**Caenorhabditis elegans CELE_F01D5.1, ShKT domain-containing protein [Q9XVB1]**

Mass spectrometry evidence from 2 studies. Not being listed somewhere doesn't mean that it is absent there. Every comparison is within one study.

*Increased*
* whole L1 larvae of Caenorhabditis elegans (wild type N2) | UV-B (60 mJ/cm2, 6 h) vs mock treatment | 3.5-fold (n=5)
* whole L1 larvae of Caenorhabditis elegans lin-52(n771) mutants | UV-B (60 mJ/cm2, 6 h) vs mock treatment | 2.5-fold (n=5)
* whole adult C. elegans worms | day 5 vs day 1 of adulthood, wild type | 1.8-fold (n=4)
* whole adult C. elegans worms | daf-2(e1370) vs wild type, both at day 15 of adulthood | 1.7-fold (n=4)